## Protein SEY1 (SEY1), Candida albicans

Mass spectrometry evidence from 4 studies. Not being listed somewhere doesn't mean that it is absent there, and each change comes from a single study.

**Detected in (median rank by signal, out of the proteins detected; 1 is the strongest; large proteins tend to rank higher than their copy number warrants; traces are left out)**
• cultured cells; rank 1400 of 3600 (3 studies, 1300 to 1500)
• bone marrow-derived macrophages (Mus musculus with Candida albicans); rank 3500 of 9300 (1 study)

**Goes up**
• Candida albicans SC5314 cells | Spider medium vs YNB minimal medium | 2.3× (n=4)